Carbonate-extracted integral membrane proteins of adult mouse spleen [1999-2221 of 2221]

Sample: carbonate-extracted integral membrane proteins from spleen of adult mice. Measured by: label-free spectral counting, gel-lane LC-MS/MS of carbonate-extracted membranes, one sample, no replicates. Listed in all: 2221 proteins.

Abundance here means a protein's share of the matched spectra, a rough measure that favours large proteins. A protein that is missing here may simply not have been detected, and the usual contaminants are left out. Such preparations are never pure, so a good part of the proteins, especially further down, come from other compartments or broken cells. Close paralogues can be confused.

1999. Ilkap (Integrin-linked kinase-associated serine/threonine phosphatase 2C) [89 ppm, usual location: cytoplasm]
2000. Snrpd2 (Small nuclear ribonucleoprotein Sm D2) [89 ppm, usual location: cytoplasm and cytosol]
2001. Sec23ip (SEC23-interacting protein) [89 ppm, usual location: cytoplasmic vesicle and copii-coated vesicle membrane]
2002. Marco (Macrophage receptor MARCO) [89 ppm, usual location: cell membrane]
2003. Slc2a6 (Solute carrier family 2, facilitated glucose transporter member 6) [89 ppm, usual location: lysosome]
2004. Pspc1 (Paraspeckle component 1) [89 ppm, usual location: nucleus and nucleolus]
2005. Nfam1 (NFAT activation molecule 1) [89 ppm, usual location: cell membrane]
2006. Isg20l2 (Interferon-stimulated 20 kDa exonuclease-like 2) [89 ppm, usual location: nucleus and nucleolus]
2007. Rbm15 (RNA-binding protein 15) [89 ppm, usual location: nucleus and nucleoplasm]
2008. Pld1 (Phospholipase D1) [89 ppm, usual location: cytoplasm and perinuclear region]
2009. Rcc1 (Regulator of chromosome condensation) [89 ppm, usual location: nucleus and chromosome]
2010. Cln8 (Protein CLN8) [89 ppm, usual location: endoplasmic reticulum]
2011. Ppp1r14a (Protein phosphatase 1 regulatory subunit 14A) [89 ppm, usual location: cytoplasm]
2012. Tnfaip8l2 (Tumor necrosis factor alpha-induced protein 8-like protein 2) [89 ppm, usual location: cytoplasm and nucleus]
2013. Clec7a (C-type lectin domain family 7 member A) [89 ppm, usual location: cell membrane]
2014. Fzd1 (Frizzled-1) [89 ppm, usual location: cell membrane]
2015. Ptgfrn (Prostaglandin F2 receptor negative regulator) [89 ppm, usual location: endoplasmic reticulum and Golgi]
2016. Dtnb (Dystrobrevin beta) [89 ppm, usual location: cytoplasm and postsynaptic density]
2017. Xrn2 (5'-3' exoribonuclease 2) [89 ppm, usual location: nucleus and nucleolus]
2018. Cyp2s1 (Cytochrome P450 2S1) [89 ppm, usual location: endoplasmic reticulum and microsome membrane]
2019. Rgs3 (Regulator of G-protein signaling 3) [89 ppm, usual location: cytoplasm and cell membrane]
2020. Brix1 (Ribosome biogenesis protein BRX1 homolog) [89 ppm, usual location: nucleus and nucleolus]
2021. Unc13d (Protein unc-13 homolog D) [89 ppm, usual location: cytoplasm and membrane]
2022. Clec4g (C-type lectin domain family 4 member G) [89 ppm, usual location: cell membrane]
2023. Cd274 (Programmed cell death 1 ligand 1) [89 ppm, usual location: cell membrane and early endosome membrane]
2024. Alpl (Alkaline phosphatase, tissue-nonspecific isozyme) [89 ppm, usual location: cell membrane and extracellular vesicle membrane]
2025. Exd2 (Exonuclease 3'-5' domain-containing protein 2) [89 ppm, usual location: mitochondrion and nucleus]
2026. Tspan33 (Tetraspanin-33) [89 ppm, usual location: cell membrane and cell junction]
2027. Stk4 (Serine/threonine-protein kinase 4) [89 ppm, usual location: cytoplasm and nucleus]
2028. Ifngr1 (Interferon gamma receptor 1) [89 ppm, usual location: cell membrane]
2029. Tns3 (Tensin-3) [89 ppm, usual location: cell junction and focal adhesion]
2030. Mlkl (Mixed lineage kinase domain-like protein) [89 ppm, usual location: cytoplasm and cell membrane]
2031. P01644 (Ig kappa chain V-V region HP R16.7) [89 ppm]
2032. Rars2 (Probable arginine--tRNA ligase, mitochondrial) [89 ppm, usual location: mitochondrion]
2033. Siglec12 (Sialic acid-binding Ig-like lectin 12) [89 ppm, usual location: membrane]
2034. Akap5 (A-kinase anchor protein 5) [89 ppm, usual location: postsynaptic recycling endosome membrane and cell projection]
2035. Mcam (Cell surface glycoprotein MUC18) [89 ppm, usual location: membrane]
2036. Camk2a (Calcium/calmodulin-dependent protein kinase type II subunit alpha) [89 ppm, usual location: cytoplasm and synapse]
2037. Slc38a7 (Sodium-coupled neutral amino acid transporter 7) [89 ppm, usual location: lysosome and cell projection]
2038. Lair1 (Leukocyte-associated immunoglobulin-like receptor 1) [89 ppm, usual location: cell membrane]
2039. Gart (Trifunctional purine biosynthetic protein adenosine-3) [89 ppm]
2040. Nans (N-acetylneuraminate-9-phosphate synthase) [89 ppm, usual location: cytoplasm]
2041. Mrps12 (Small ribosomal subunit protein uS12m) [89 ppm, usual location: mitochondrion]
2042. Nhp2 (H/ACA ribonucleoprotein complex subunit 2) [89 ppm, usual location: nucleus and nucleolus]
2043. Acp5 (Tartrate-resistant acid phosphatase type 5) [89 ppm, usual location: lysosome]
2044. Impdh2 (Inosine-5'-monophosphate dehydrogenase 2) [89 ppm, usual location: cytoplasm and nucleus]
2045. Tbc1d15 (TBC1 domain family member 15) [89 ppm, usual location: cytoplasm]
2046. Cd3g (T-cell surface glycoprotein CD3 gamma chain) [89 ppm, usual location: membrane]
2047. Mrps30 (Large ribosomal subunit protein mL65) [89 ppm, usual location: mitochondrion]
2048. P01723 (Ig lambda-1 chain V region) [89 ppm]
2049. Hk3 (Hexokinase-3) [89 ppm]
2050. Psmb1 (Proteasome subunit beta type-1) [89 ppm, usual location: cytoplasm and nucleus]
2051. Plp1 (Myelin proteolipid protein) [89 ppm, usual location: cell membrane and myelin membrane]
2052. Cox7c (Cytochrome c oxidase subunit 7C, mitochondrial) [89 ppm, usual location: mitochondrion]
2053. Eif5a (Eukaryotic translation initiation factor 5A-1) [89 ppm, usual location: cytoplasm and nucleus]
2054. Emc4 (ER membrane protein complex subunit 4) [89 ppm, usual location: endoplasmic reticulum]
2055. Sar1b (Small COPII coat GTPase SAR1B) [89 ppm, usual location: endoplasmic reticulum and Golgi]
2056. Adh5 (Alcohol dehydrogenase class-3) [89 ppm, usual location: cytoplasm]
2057. Ywhaq (14-3-3 protein theta) [89 ppm, usual location: cytoplasm]
2058. Coa3 (Cytochrome c oxidase assembly factor 3 homolog, mitochondrial) [89 ppm, usual location: mitochondrion]
2059. Dnajc1 (DnaJ homolog subfamily C member 1) [89 ppm, usual location: endoplasmic reticulum and nucleus]
2060. Zfpl1 (Zinc finger protein-like 1) [89 ppm, usual location: Golgi]
2061. Slc35d1 (Nucleotide sugar transporter SLC35D1) [89 ppm, usual location: endoplasmic reticulum]
2062. Hmgcl (Hydroxymethylglutaryl-CoA lyase, mitochondrial) [89 ppm, usual location: mitochondrion and peroxisome]
2063. Gstm2 (Glutathione S-transferase Mu 2) [89 ppm, usual location: cytoplasm]
2064. Thbd (Thrombomodulin) [89 ppm, usual location: membrane]
2065. Sars1 (Serine--tRNA ligase, cytoplasmic) [89 ppm, usual location: cytoplasm and nucleus]
2066. Me2 (NAD-dependent malic enzyme, mitochondrial) [89 ppm, usual location: mitochondrion]
2067. Rab1b (Ras-related protein Rab-1B) [89 ppm, usual location: cytoplasm and membrane]
2068. Cisd3 (CDGSH iron-sulfur domain-containing protein 3, mitochondrial) [89 ppm, usual location: mitochondrion]
2069. Tspan8 (Tetraspanin-8) [89 ppm, usual location: cell membrane]
2070. Oma1 (Metalloendopeptidase OMA1, mitochondrial) [89 ppm, usual location: mitochondrion]
2071. Rpl21 (Large ribosomal subunit protein eL21) [89 ppm, usual location: cytoplasm and cytosol]
2072. Galnt12 (Polypeptide N-acetylgalactosaminyltransferase 12) [89 ppm, usual location: Golgi]
2073. Ttyh3 (Protein tweety homolog 3) [89 ppm, usual location: cell membrane]
2074. Tgfb1i1 (Transforming growth factor beta-1-induced transcript 1 protein) [89 ppm, usual location: cell junction and focal adhesion]
2075. Ap3b1 (AP-3 complex subunit beta-1) [89 ppm, usual location: cytoplasmic vesicle and clathrin-coated vesicle membrane]
2076. Cd34 (Hematopoietic progenitor cell antigen CD34) [89 ppm, usual location: membrane]
2077. Slc25a16 (Solute carrier family 25 member 16) [89 ppm, usual location: mitochondrion]
2078. Slc7a2 (Cationic amino acid transporter 2) [89 ppm, usual location: cell membrane]
2079. Wls (Protein wntless homolog) [89 ppm, usual location: Golgi and cytoplasmic vesicle membrane]
2080. Tmem38b (Trimeric intracellular cation channel type B) [89 ppm, usual location: endoplasmic reticulum]
2081. Tusc3 (Dolichyl-diphosphooligosaccharide--protein glycosyltransferase subunit TUSC3) [89 ppm, usual location: endoplasmic reticulum]
2082. Alg1 (Chitobiosyldiphosphodolichol beta-mannosyltransferase) [89 ppm, usual location: endoplasmic reticulum]
2083. Rap2c (Ras-related protein Rap-2c) [89 ppm, usual location: cytoplasm and recycling endosome membrane]
2084. Psma5 (Proteasome subunit alpha type-5) [89 ppm, usual location: cytoplasm and nucleus]
2085. Lgals1 (Galectin-1) [89 ppm, usual location: secreted and extracellular space]
2086. Arl1 (ADP-ribosylation factor-like protein 1) [89 ppm, usual location: Golgi and membrane]
2087. Scfd2 (Sec1 family domain-containing protein 2) [89 ppm]
2088. Tmem186 (Transmembrane protein 186) [89 ppm, usual location: mitochondrion]
2089. Enpp1 (Ectonucleotide pyrophosphatase/phosphodiesterase family member 1) [89 ppm, usual location: cell membrane and basolateral cell membrane]
2090. Cmklr1 (Chemerin-like receptor 1) [89 ppm, usual location: cell membrane]
2091. Tmem205 (Transmembrane protein 205) [89 ppm, usual location: membrane]
2092. Prdx4 (Peroxiredoxin-4) [89 ppm, usual location: cytoplasm and endoplasmic reticulum]
2093. Slc30a6 (Zinc transporter 6) [89 ppm, usual location: Golgi]
2094. Tubb2a (Tubulin beta-2A chain) [89 ppm, usual location: cytoplasm and cytoskeleton]
2095. Arrb1 (Beta-arrestin-1) [89 ppm, usual location: cytoplasm and nucleus]
2096. Dnpep (Aspartyl aminopeptidase) [89 ppm, usual location: cytoplasm]
2097. Slc4a2 (Anion exchange protein 2) [89 ppm, usual location: apical cell membrane and basolateral cell membrane]
2098. Prxl2b (Prostamide/prostaglandin F synthase) [89 ppm, usual location: cytoplasm and cytosol]
2099. Cox16 (Cytochrome c oxidase assembly protein COX16 homolog, mitochondrial) [89 ppm, usual location: mitochondrion]
2100. Plscr4 (Phospholipid scramblase 4) [89 ppm, usual location: cell membrane and nucleus]
2101. Eif3e (Eukaryotic translation initiation factor 3 subunit E) [89 ppm, usual location: cytoplasm and nucleus]
2102. Pdgfrb (Platelet-derived growth factor receptor beta) [89 ppm, usual location: cell membrane and cytoplasmic vesicle]
2103. Slc17a5 (Sialin) [89 ppm, usual location: basolateral cell membrane and cytoplasmic vesicle]
2104. Txnrd1 (Thioredoxin reductase 1, cytoplasmic) [89 ppm, usual location: cytoplasm]
2105. Aldh16a1 (Aldehyde dehydrogenase family 16 member A1) [89 ppm]
2106. Mtatp8 (ATP synthase F(0) complex subunit 8) [89 ppm, usual location: mitochondrion]
2107. Psmd13 (26S proteasome non-ATPase regulatory subunit 13) [89 ppm]
2108. Higd1a (HIG1 domain family member 1A, mitochondrial) [89 ppm, usual location: mitochondrion]
2109. Ahsa1 (Activator of 90 kDa heat shock protein ATPase homolog 1) [89 ppm, usual location: cytoplasm and cytosol]
2110. Ube2n (Ubiquitin-conjugating enzyme E2 N) [89 ppm, usual location: nucleus and cytoplasm]
2111. G6pc3 (Glucose-6-phosphatase 3) [89 ppm, usual location: endoplasmic reticulum]
2112. Psme2 (Proteasome activator complex subunit 2) [89 ppm]
2113. Ppic (Peptidyl-prolyl cis-trans isomerase C) [89 ppm, usual location: cytoplasm]
2114. Slc7a7 (Y+L amino acid transporter 1) [89 ppm, usual location: basolateral cell membrane]
2115. Ddx1 (ATP-dependent RNA helicase DDX1) [89 ppm, usual location: nucleus and cytoplasm]
2116. Pex13 (Peroxisomal membrane protein PEX13) [89 ppm, usual location: peroxisome]
2117. Slc16a7 (Monocarboxylate transporter 2) [89 ppm, usual location: cell membrane and cytoplasm]
2118. Irgm2 (Immunity-related GTPase family M protein 2) [89 ppm, usual location: cytoplasmic vesicle membrane and Golgi]
2119. Fndc3b (Fibronectin type III domain-containing protein 3B) [89 ppm, usual location: membrane]
2120. Abcb4 (Phosphatidylcholine translocator ABCB4) [89 ppm, usual location: cell membrane and apical cell membrane]
2121. Panx1 (Pannexin-1) [89 ppm, usual location: cell membrane and endoplasmic reticulum]
2122. Spryd7 (SPRY domain-containing protein 7) [89 ppm]
2123. Hmgcs2 (Hydroxymethylglutaryl-CoA synthase, mitochondrial) [89 ppm, usual location: mitochondrion]
2124. Arl6ip1 (ADP-ribosylation factor-like protein 6-interacting protein 1) [89 ppm, usual location: endomembrane system and endoplasmic reticulum]
2125. Serpinb6b (NK13) [89 ppm]
2126. Cav2 (Caveolin-2) [89 ppm, usual location: nucleus and cytoplasm]
2127. Yars1 (Tyrosine--tRNA ligase, cytoplasmic) [89 ppm, usual location: cytoplasm and nucleus]
2128. Tmem106b (Transmembrane protein 106B) [89 ppm, usual location: late endosome membrane and lysosome]
2129. Vti1a (Vesicle transport through interaction with t-SNAREs homolog 1A) [89 ppm, usual location: Golgi]
2130. Apeh (Acylamino-acid-releasing enzyme) [89 ppm, usual location: cytoplasm]
2131. Sec24d (SEC24 homolog D, COPII coat complex component) [89 ppm]
2132. Dip2b (Disco-interacting protein 2 homolog B) [89 ppm, usual location: cell projection and dendrite]
2133. Elovl1 (Very long chain fatty acid elongase 1) [89 ppm, usual location: endoplasmic reticulum]
2134. Timm10b (Mitochondrial import inner membrane translocase subunit Tim10 B) [89 ppm, usual location: mitochondrion]
2135. Ociad2 (OCIA domain-containing protein 2) [89 ppm, usual location: endosome and mitochondrion]
2136. Slc6a4 (Sodium-dependent serotonin transporter) [89 ppm, usual location: cell membrane and endomembrane system]
2137. Gpd1 (Glycerol-3-phosphate dehydrogenase [NAD(+)], cytoplasmic) [89 ppm, usual location: cytoplasm]
2138. Tmem106a (Transmembrane protein 106A) [89 ppm, usual location: cell membrane]
2139. Nt5c3a (Cytosolic 5'-nucleotidase 3A) [89 ppm, usual location: cytoplasm]
2140. Tfam (Transcription factor A, mitochondrial) [89 ppm, usual location: mitochondrion and nucleus]
2141. Arfrp1 (ADP-ribosylation factor-related protein 1) [89 ppm, usual location: Golgi]
2142. Mfsd8 (Major facilitator superfamily domain-containing protein 8) [89 ppm, usual location: endosome membrane and lysosome]
2143. Col1a2 (Collagen alpha-2(I) chain) [89 ppm, usual location: secreted and extracellular space]
2144. Pafah1b1 (Platelet-activating factor acetylhydrolase IB subunit beta) [89 ppm, usual location: cytoplasm and cytoskeleton]
2145. Tsg101 (Tumor susceptibility gene 101 protein) [89 ppm, usual location: cytoplasm and early endosome membrane]
2146. Vtn (Vitronectin) [89 ppm, usual location: secreted and extracellular space]
2147. Gp1bb (Platelet glycoprotein Ib beta chain) [89 ppm, usual location: membrane]
2148. Snx3 (Sorting nexin-3) [89 ppm, usual location: early endosome and cytoplasmic vesicle]
2149. Myl9 (Myosin regulatory light polypeptide 9) [89 ppm, usual location: cytoplasm and cytoskeleton]
2150. Smc3 (Structural maintenance of chromosomes protein 3) [89 ppm, usual location: nucleus and chromosome]
2151. Sema4a (Semaphorin-4A) [89 ppm, usual location: cell membrane]
2152. Kars1 (Lysine--tRNA ligase) [89 ppm, usual location: cytoplasm and cytosol]
2153. Yipf6 (Protein YIPF6) [89 ppm, usual location: Golgi]
2154. Scp2 (Sterol carrier protein 2) [89 ppm, usual location: cytoplasm and peroxisome]
2155. Ndrg1 (Protein NDRG1) [89 ppm, usual location: cytoplasm and cytosol]
2156. Hbb-b2 (Hemoglobin subunit beta-2) [89 ppm]
2157. Eva1b (Protein eva-1 homolog B) [89 ppm, usual location: membrane]
2158. Gatd3 (Glutamine amidotransferase-like class 1 domain-containing protein 3, mitochondrial) [89 ppm, usual location: mitochondrion]
2159. Cycs (Cytochrome c, somatic) [89 ppm, usual location: mitochondrion]
2160. Plaur (Urokinase plasminogen activator surface receptor) [89 ppm, usual location: cell membrane and secreted]
2161. Rab29 (Ras-related protein Rab-7L1) [89 ppm, usual location: cell membrane and cytoplasm]
2162. Mtmr1 (Phosphatidylinositol-3-phosphate phosphatase MTMR1) [89 ppm, usual location: cell membrane and cytoplasm]
2163. Atp1b2 (Sodium/potassium-transporting ATPase subunit beta-2) [89 ppm, usual location: cell membrane]
2164. Bcl2 (Apoptosis regulator Bcl-2) [89 ppm, usual location: mitochondrion and nucleus]
2165. Cd3e (T-cell surface glycoprotein CD3 epsilon chain) [89 ppm, usual location: cell membrane]
2166. Dennd1a (DENN domain-containing protein 1A) [89 ppm, usual location: cytoplasmic vesicle and clathrin-coated vesicle membrane]
2167. Eif3d (Eukaryotic translation initiation factor 3 subunit D) [89 ppm, usual location: cytoplasm]
2168. Mgl2 (Macrophage galactose N-acetyl-galactosamine specific lectin 2) [89 ppm]
2169. Aimp1 (Aminoacyl tRNA synthase complex-interacting multifunctional protein 1) [89 ppm, usual location: nucleus and cytoplasm]
2170. Cpne1 (Copine-1) [89 ppm, usual location: nucleus and cytoplasm]
2171. Eif3h (Eukaryotic translation initiation factor 3 subunit H) [89 ppm, usual location: cytoplasm]
2172. Ddx6 (Probable ATP-dependent RNA helicase DDX6) [89 ppm, usual location: cytoplasm and p-body]
2173. Clasp2 (CLIP-associating protein 2) [89 ppm, usual location: cytoplasm and cytoskeleton]
2174. Pak2 (Serine/threonine-protein kinase PAK 2) [89 ppm, usual location: cytoplasm and nucleus]
2175. Rab3gap1 (Rab3 GTPase-activating protein catalytic subunit) [89 ppm, usual location: cytoplasm and endoplasmic reticulum]
2176. Cyb561a3 (Lysosomal membrane ascorbate-dependent ferrireductase CYB561A3) [89 ppm, usual location: late endosome membrane and lysosome]
2177. Tpp2 (Tripeptidyl-peptidase 2) [89 ppm, usual location: cytoplasm and nucleus]
2178. Smdt1 (Essential MCU regulator, mitochondrial) [89 ppm, usual location: mitochondrion]
2179. Dnajc25 (DnaJ homolog subfamily C member 25) [89 ppm, usual location: membrane]
2180. Arfgef2 (Brefeldin A-inhibited guanine nucleotide-exchange protein 2) [89 ppm, usual location: cytoplasm and membrane]
2181. Exoc4 (Exocyst complex component 4) [89 ppm, usual location: midbody and midbody ring]
2182. Dag1 (Dystroglycan 1) [89 ppm, usual location: secreted and extracellular space]
2183. Tpd52l2 (Tumor protein D54) [89 ppm]
2184. Pisd (Phosphatidylserine decarboxylase proenzyme, mitochondrial) [89 ppm, usual location: mitochondrion and cytoplasm]
2185. Acot2 (Acyl-coenzyme A thioesterase 2, mitochondrial) [89 ppm, usual location: mitochondrion]
2186. B3galt6 (Beta-1,3-galactosyltransferase 6) [89 ppm, usual location: Golgi]
2187. C2cd2 (C2 domain-containing protein 2) [89 ppm, usual location: membrane]
2188. Amfr (E3 ubiquitin-protein ligase AMFR) [89 ppm, usual location: endoplasmic reticulum]
2189. Fmnl2 (Formin-like protein 2) [89 ppm]
2190. gag-pol (Putative gag-pol protein) [89 ppm]
2191. Dpagt1 (UDP-N-acetylglucosamine--dolichyl-phosphate N-acetylglucosaminephosphotransferase) [89 ppm, usual location: endoplasmic reticulum]
2192. Wars1 (Tryptophan--tRNA ligase, cytoplasmic) [89 ppm, usual location: cytoplasm]
2193. Copg2 (Coatomer subunit gamma-2) [89 ppm, usual location: cytoplasm and cytosol]
2194. Creld1 (Protein disulfide isomerase Creld1) [89 ppm, usual location: membrane]
2195. Cacybp (Calcyclin-binding protein) [89 ppm, usual location: nucleus and cytoplasm]
2196. Ddx39b (Spliceosome RNA helicase Ddx39b) [89 ppm, usual location: nucleus and cytoplasm]
2197. P2rx1 (P2X purinoceptor 1) [89 ppm, usual location: cell membrane]
2198. Slc16a3 (Monocarboxylate transporter 4) [89 ppm, usual location: cell membrane and basolateral cell membrane]
2199. Vps18 (Vacuolar protein sorting-associated protein 18 homolog) [89 ppm, usual location: late endosome membrane and lysosome]
2200. Shtn1 (Shootin-1) [89 ppm, usual location: perikaryon and cell projection]
2201. Dnajb11 (DnaJ homolog subfamily B member 11) [89 ppm, usual location: endoplasmic reticulum]
2202. Uqcrh (Cytochrome b-c1 complex subunit 6, mitochondrial) [89 ppm, usual location: mitochondrion]
2203. Rsu1 (Ras suppressor protein 1) [89 ppm]
2204. Scfd1 (Sec1 family domain-containing protein 1) [89 ppm, usual location: cytoplasm and endoplasmic reticulum]
2205. Rmc1 (Regulator of MON1-CCZ1 complex) [89 ppm, usual location: lysosome and late endosome membrane]
2206. Serinc1 (Serine incorporator 1) [89 ppm, usual location: endoplasmic reticulum]
2207. Pdzd8 (PDZ domain-containing protein 8) [89 ppm, usual location: endoplasmic reticulum]
2208. Mpdu1 (Mannose-P-dolichol utilization defect 1 protein) [89 ppm, usual location: membrane]
2209. Ndufa3 (NADH dehydrogenase [ubiquinone] 1 alpha subcomplex subunit 3) [89 ppm, usual location: mitochondrion]
2210. Mark2 (Serine/threonine-protein kinase MARK2) [89 ppm, usual location: cell membrane and lateral cell membrane]
2211. H2-T5 (Histocompatibility 2, T region locus 5) [89 ppm]
2212. Palld (Palladin) [89 ppm, usual location: cytoplasm and cytoskeleton]
2213. Rab24 (Ras-related protein Rab-24) [89 ppm, usual location: cytoplasm and cytosol]
2214. Tex264 (Testis-expressed protein 264 homolog) [89 ppm, usual location: endoplasmic reticulum and cytoplasmic vesicle]
2215. Naxd (ATP-dependent (S)-NAD(P)H-hydrate dehydratase) [89 ppm, usual location: mitochondrion]
2216. Mgll (Monoglyceride lipase) [89 ppm, usual location: cytoplasm and cytosol]
2217. Ppp2cb (Serine/threonine-protein phosphatase 2A catalytic subunit beta isoform) [89 ppm, usual location: cytoplasm and nucleus]
2218. Pfkl (ATP-dependent 6-phosphofructokinase, liver type) [89 ppm, usual location: cytoplasm]
2219. Sord (Sorbitol dehydrogenase) [89 ppm, usual location: mitochondrion and cell projection]
2220. Igha (Immunoglobulin heavy constant alpha) [89 ppm]
2221. Erp27 (Endoplasmic reticulum resident protein 27) [89 ppm, usual location: endoplasmic reticulum]